**Tropomodulin-2 (Tmod2) in Mus musculus [Q9JKK7]**

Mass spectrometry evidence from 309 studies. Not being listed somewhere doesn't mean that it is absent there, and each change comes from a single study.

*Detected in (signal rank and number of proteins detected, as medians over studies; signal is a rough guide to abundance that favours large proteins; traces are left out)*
  prefrontal cortex: #360 of 5600 (4 studies, 140 to 500)
  ventral tegmental area: #310 of 3200 (1 study)
  primary neurons: #530 of 9200 (1 study)
  frontal cortex: #370 of 4200 (3 studies, 310 to 630)
  olfactory bulb: #350 of 3600 (3 studies, 290 to 690)
  cortical neurons (Mus musculus with West Nile virus): #450 of 4800 (1 study)
  mixed forebrain culture: #440 of 3300 (1 study)
  thalamus: #540 of 5200 (2 studies, 540 to 550)
  hippocampal neurons: #650 of 7300 (2 studies, 560 to 750)
  brain: #530 of 4400 (45 studies, middle half 420 to 820)
  forebrain: #550 of 4700 (2 studies, 330 to 770)
  striatum: #560 of 4700 (11 studies, middle half 430 to 800)
  hippocampus: #540 of 4100 (47 studies, middle half 400 to 730)
  femur: #680 of 6200 (1 study)
  peripheral nerve: #470 of 2900 (1 study)
  brainstem: #620 of 5000 (2 studies, 370 to 860)
  cerebral cortex: #600 of 4400 (16 studies, middle half 470 to 1100)
  motor cortex: #410 of 2100 (1 study)
  cortex: #460 of 2500 (5 studies, 220 to 1400)
  cortico-hippocampal neurons: #600 of 3800 (1 study)
  hypothalamus: #610 of 3900 (9 studies, middle half 570 to 690)
  cultured hippocampal neurons: #660 of 4400 (1 study)
  Purkinje cells: #530 of 2600 (1 study)
  cortical neurons: #730 of 4900 (9 studies, middle half 640 to 950)
  spinal cord: #600 of 3300 (6 studies, 360 to 670)
  dentate gyrus: #650 of 3800 (2 studies, 500 to 800)
  cerebellum: #650 of 3500 (12 studies, middle half 530 to 900)
  medial prefrontal cortex: #540 of 2400 (1 study)
  circle of Willis: #720 of 4000 (1 study)
  astrocytes: #1000 of 6800 (2 studies, 810 to 1200)
  hippocampal CA pyramidal cell layer: #800 of 3800 (1 study)
  corpus callosum: #940 of 5100 (2 studies, 410 to 1500)
  caudate putamen: #500 of 1500 (1 study)
  suprachiasmatic nucleus: #520 of 1500 (1 study)
  ventral mesencephalon: #520 of 1500 (1 study)
  nucleus accumbens: #560 of 1700 (4 studies, 370 to 1200)
  forearm bone: #1100 of 6400 (1 study)
  medial forebrain bundle: #540 of 1500 (1 study)
  sciatic nerve: #1100 of 5500 (6 studies, 660 to 1800)
  dorsal root ganglion: #1300 of 7900 (3 studies, 1200 to 1800)
  CLU177 cells: #1000 of 4100 (1 study)
  embryonic cerebral cortex: #1200 of 6200 (2 studies, 1200 to 1300)
  cortical cultures: #820 of 2700 (2 studies, 640 to 1000)
  dentate gyrus granule cell layer: #1000 of 3700 (1 study)
  pelvis: #1300 of 6100 (1 study)
  cortical cultures (Mus musculus with Human alphaherpesvirus 1): #1000 of 4100 (1 study)
  spinal cord stem cell cultures: #1200 of 4900 (1 study)
  neural retina: #1500 of 6200 (2 studies, 1100 to 1800)
  retina: #1300 of 4400 (13 studies, middle half 1200 to 1500)
  pancreatic islets: #1600 of 5900 (5 studies, 740 to 2400)
  right ventricle: #1500 of 4900 (1 study)
  embryo head: #1800 of 7400 (1 study)
  cerebral microvessels: #1000 of 2300 (1 study)
  hippocampal slice culture: #960 of 1800 (1 study)
  midbrain: #1700 of 5100 (1 study)
  pancreatic beta cells: #1200 of 2700 (2 studies, 320 to 2200)
  GT1-7 cells: #1600 of 4200 (1 study)
  cortical astrocytes: #2000 of 6500 (1 study)
  gonadal white adipocytes: #2200 of 7600 (1 study)
  neocortex: #1800 of 5100 (1 study)
  spinal cord neural stem cells: #2000 of 5400 (1 study)
  cardiomyocytes: #2100 of 5800 (2 studies, 1700 to 2400)
  Neuro-2a cells: #2400 of 6900 (3 studies, 1900 to 3500)
  neuroblastoma tumor: #2700 of 8200 (2 studies, 2200 to 3200)
  hippocampal graft (Homo sapiens with Mus musculus): #2700 of 7600 (1 study)
  NSC-34 cells: #2600 of 6300 (1 study)
  MIN6 cells: #3000 of 8300 (1 study)
  lung: #2600 of 6300 (15 studies, middle half 1800 to 3600)
  paw skin: #2800 of 6900 (2 studies, 2400 to 3200)
  inhibitory forebrain neurons: #2100 of 3800 (1 study)
  cytotoxic T cells: #2800 of 6800 (2 studies, 2400 to 3200)
  neural progenitor cells: #2400 of 4600 (2 studies, 1600 to 3100)
  brain endothelial cells: #2300 of 4300 (2 studies, 970 to 3600)
  CD8+ T cells: #3000 of 7100 (3 studies, 2700 to 4900)
  round spermatids: #2600 of 5200 (1 study)
  lung tumor: #2500 of 4400 (1 study)
  forebrain excitatory neurons: #2600 of 4700 (1 study)
  neural stem cells: #2400 of 4000 (3 studies, 830 to 2500)
  tendon: #2300 of 3600 (1 study)
  muscle-tendon junction: #2400 of 3400 (1 study)
  heart: #2800 of 4900 (4 studies, 2200 to 3400)
  aorta: #2900 of 4800 (1 study)
  thoracic aorta: #3700 of 7900 (1 study)
  kidney: #3800 of 8100 (4 studies, 1400 to 5000)
  pancreas: #3800 of 7900 (1 study)
  mini-oocytes: #3300 of 6000 (1 study)
  testis: #4000 of 8500 (4 studies, 1800 to 5900)
  ovary: #4100 of 7900 (1 study)
  embryonic stem cells: #3900 of 7000 (2 studies, 3200 to 4700)
  intestine: #4200 of 7800 (2 studies, 3500 to 4900)
  N9 microglia: #3900 of 6300 (1 study)
  visceral adipose tissue: #4000 of 6300 (2 studies, 2600 to 5300)
  skeletal muscle: #4400 of 7500 (2 studies, 2800 to 5900)
  subcutaneous adipose tissue: #4000 of 6200 (2 studies, 2500 to 5500)
  embryonic fibroblasts: #4900 of 8800 (3 studies, 2500 to 6000)
  fibroblasts: #4600 of 7900 (1 study)
  colon: #4900 of 8800 (3 studies, 4200 to 5300)
  small intestine: #4600 of 6900 (1 study)
  stomach: #5100 of 7700 (1 study)
  spermatogonia: #5000 of 7300 (1 study)

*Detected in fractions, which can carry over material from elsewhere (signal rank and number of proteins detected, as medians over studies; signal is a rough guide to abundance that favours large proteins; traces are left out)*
  T-cell blasts, exosomes: #120 of 3100 (1 study)
  cortical neuron neurites, neurites: #150 of 4500 (1 study)
  cortical neuron soma, soma: #280 of 5800 (1 study)
  cerebral cortex, synaptic fraction: #160 of 1700 (1 study)
  hippocampus, cytosol: #380 of 7800 (1 study)
  brain, synaptic vesicles: #270 of 3100 (1 study)
  spinal cord, insoluble fraction: #310 of 3800 (1 study)
  hippocampus, synaptic membranes: #300 of 2900 (1 study)
  cerebral cortex, synaptoneurosomes: #460 of 5500 (2 studies, 350 to 560)
  hippocampus, synaptosomes: #450 of 4800 (5 studies, 190 to 680)
  prefrontal cortex, synaptic membranes: #370 of 3100 (1 study)
  cerebral cortex, cytosol: #610 of 8200 (1 study)
  cerebral cortex, synaptosomes: #550 of 6400 (2 studies, 530 to 560)
  hippocampus, FACS-sorted mossy fiber synaptosomes: #350 of 2400 (1 study)
  inferior colliculus, synaptosome-enriched P2 fraction: #500 of 4700 (1 study)
  brain, membranes: #470 of 4000 (2 studies, 460 to 480)
  striatum, synaptosomes: #680 of 7800 (1 study)
  cerebellum, synaptic membranes: #460 of 3000 (1 study)
  brain, synaptoneurosomes: #580 of 4300 (1 study)
  cortical neurons, membranes: #420 of 2100 (1 study)
  brain and spinal cord, myelin: #650 of 4400 (1 study)
  T-cell blasts, T-cell immunological synaptosomes: #590 of 3300 (1 study)
  brain, synaptosomes: #440 of 1800 (1 study)
  hippocampus, P2 membrane fraction: #650 of 2900 (1 study)
  brain, mitochondria: #680 of 3100 (1 study)
  synaptosomes: #700 of 3000 (1 study)
  frontal cortex, synaptosomes: #730 of 3100 (1 study)
  striatum synaptosomes, synaptosomes: #670 of 2500 (1 study)
  cortical cultures, culture medium (Mus musculus with Human alphaherpesvirus 1): #700 of 2600 (1 study)
  striatum, synaptic membranes: #800 of 3000 (1 study)
  lung, nuclear extract: #1400 of 7400 (1 study)
  bone marrow, cytoplasm: #1800 of 7300 (1 study)

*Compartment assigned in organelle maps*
  actin-binding proteins: cortical neurons

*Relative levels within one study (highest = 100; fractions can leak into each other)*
  brain 100, kidney 20, liver 16
  brain 100, lung 12, subcutaneous white adipose tissue 10, large intestine 8, down to gonadal adipose tissue 6
  dorsal spinal cord 100, sciatic nerve 72, dorsal root ganglion 59, paw skin 13

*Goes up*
  B cells purified from lymph nodes of adult C57BL/6 mice | anti-CD40 (40 h) vs naive | 6.9x (n=3)
  hearts of mice | AAV wild-type Rbm20 vs PBS, in wild-type mice | 1.5x (n=4)
  neocortex lysate of CD-1 mice | E15.5 vs E14 | 2.1x (n=3)
  sorted male germ cells from mouse testis | round spermatids vs late diplotene spermatocytes | quantified only in Round spermatids (n=3)
  back skin of adult mice | anti-IL-17RA antibody vs vehicle gel, both with imiquimod | 1.9x (n=6)
  superior mesenteric artery of 14-week-old mice | smooth muscle-specific LRP1 knockout vs wild type | 6.2x (n=4)

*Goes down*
  primary B cells from mouse lymph nodes | activated vs naive | quantified only in Naive (n=3)
  CD19+ B cells sorted from lymph nodes of adult C57BL/6 mice | LPS and IL-4 (24 h) vs naive | 5.2x (n=3)
  B cells purified from lymph nodes of adult C57BL/6 mice | anti-IgM + IL-4 (40 h) vs naive | 3x (n=3)
  small-protein-enriched blood plasma of male C57BL/6J mice | cold (5 °C) vs thermoneutral (30 °C), 3 weeks | 1.9x (n=8)
  mouse embryonic stem cells (E14TG2a) differentiated towards epiblast-like cells | 48 h of epiblast-like cell induction vs untreated | quantified only in 0 min (n=4)
  mouse embryonic stem cells (E14TG2a) differentiated towards epiblast-like cells | 72 h of epiblast-like cell induction vs untreated | quantified only in 0 min (n=4)
  back skin of adult mice | imiquimod with vehicle gel vs vehicle gel only | 1.8x (n=6)
  subcutaneous white adipose tissue of adult male C57BL/6 mice | high-fat diet vs control diet | 3x (n=6)

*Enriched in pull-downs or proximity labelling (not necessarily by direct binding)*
  streptavidin pull-downs of biotinylated proteins from cortex of adult mice with astrocyte-specific AAV expression | astrocyte TurboID pull-down vs tdTomato control pull-down, both PBS-injected | 3.3x (n=3)
  streptavidin pull-downs of biotinylated proteins from cortex of adult mice with astrocyte-specific AAV expression | astrocyte TurboID pull-down vs tdTomato control pull-down, both LPS-injected | 6.2x (n=3)
  streptavidin pull-downs from brainstem of adult mice | TH-Cre;Rosa26-TurboID biotinylated-protein pull-down vs wild-type without TurboID | quantified only in TurboID mice (n=3)
  anti-GFP pull-downs from mouse CAD cells | GFP-Eps8 pull-down vs GFP alone, both untreated | quantified only in Eps8 untreated (n=5)
  anti-GFP pull-downs from mouse CAD cells | GFP-Eps8 pull-down vs GFP alone, both treated with 50 µM CK-666 for 1 h | quantified only in Eps8 CK-666 (n=5)
  co-immunoprecipitates from cultured mouse hippocampal neurons (DIV 20) | alpha-adducin pull-down vs control IgG | quantified only in adducin bait (n=2)
  TurboGFP-Trap pull-downs from mouse IBA brown pre-adipocyte cells with doxycycline-inducible tGFP constructs | TRIB3-tGFP pull-down vs tGFP alone | 2.1x (n=3)
  streptavidin pull-downs from plantar paw skin of adult mice fed biotin water | Advillin-Cre TurboID vs Cre-negative control, both given biotin water | quantified only in TurboID peripheral terminals (n=9)
  streptavidin pull-downs from striatum of adult mice with APEX2 expressed in dopaminergic neurons | APEX2 labeling vs APEX2-negative control | quantified only in Str APEX2 (n=4)

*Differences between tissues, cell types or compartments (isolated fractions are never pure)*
  Mus musculus | brain capillary fraction vs whole brain lysate | 2.8x lower (n=4)
  Mus musculus | isolated brain endothelial cells vs full brain tissue | 15x lower (n=4)
  Mus musculus synaptic membranes | cerebellum vs hippocampus, males | 1.5x lower (n=4)
  Mus musculus | dorsal spinal cord vs dorsal root ganglia | 1.7x higher (n=6)
  Mus musculus | kidney vs brain | 4.9x lower (n=2)
  Mus musculus | kidney vs brain | 5.2x lower (n=2)
  Mus musculus | liver vs brain | 6.4x lower (n=2)
  Mus musculus nuclear extract | lung vs liver, ZT7 | quantified only in Lung ZT7 (n=3)
  Mus musculus nuclear extract | lung vs liver, ZT10 | quantified only in Lung ZT10 (n=3)
  Mus musculus | pDC vs cDC2 | quantified only in cDC2 (n=4)
  Mus musculus T-cell blasts | exosomes vs parental cell lysate | quantified only in CD4 exosomes (n=3)